# Haloferax volcanii AAA-type ATPase (CDC48 subfamily (cdc48a)

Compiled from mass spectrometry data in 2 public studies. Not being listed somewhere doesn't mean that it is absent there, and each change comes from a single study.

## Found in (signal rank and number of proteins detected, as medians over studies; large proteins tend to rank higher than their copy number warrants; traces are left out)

* cultured cells | #200 of 2200 (1 study)

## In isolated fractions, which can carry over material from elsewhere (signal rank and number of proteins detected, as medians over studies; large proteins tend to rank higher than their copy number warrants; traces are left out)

* cultured cells, soluble fraction | #480 of 2200 (1 study)
* cultured cells, membranes | #580 of 2200 (1 study)